**Candida albicans SOL3 – 6-phosphogluconolactonase-like protein**

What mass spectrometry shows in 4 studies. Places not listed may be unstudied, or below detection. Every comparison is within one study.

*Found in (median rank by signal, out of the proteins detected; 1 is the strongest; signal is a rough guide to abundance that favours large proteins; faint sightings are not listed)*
cultured cells — rank 820 of 3600 (3 studies, 220 to 950)
bone marrow-derived macrophages (Mus musculus with Candida albicans) — rank 2100 of 9300 (1 study)

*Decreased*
Spider medium vs YNB minimal medium [Candida albicans SC5314 cells]: 3.6× (n=4)